Glutamylcysteine

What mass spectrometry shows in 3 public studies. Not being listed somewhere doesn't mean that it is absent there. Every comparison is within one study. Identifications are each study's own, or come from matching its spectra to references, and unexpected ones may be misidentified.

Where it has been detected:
cultured cells (Bacillus subtilis): 1 study
neutrophils (Homo sapiens): 1 study
adult female worms (Schistosoma mansoni): 1 study

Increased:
0.15 mM MnCl2 vs untreated [Bacillus subtilis mneP mneS mutant cells grown in LB]: 2.8× (n=3)
0.15 mM MnCl2 vs untreated [Bacillus subtilis yqgC sodA double mutant cells grown in LB]: 2.1× (n=3)
yqgC sodA mutant vs wild type, both with 0.15 mM MnCl2 [Bacillus subtilis yqgC sodA double mutant cells grown in LB vs Bacillus subtilis CU1065 cells grown in LB]: 4× (n=3)
0.15 mM MnCl2 for 60 min vs untreated, mneP mneS deletion [Bacillus subtilis CU1065 cells grown in LB]: 2.1× (n=3)
0.15 mM MnCl2 for 60 min vs untreated, yqgC sodA deletion [Bacillus subtilis CU1065 cells grown in LB]: 1.8× (n=3)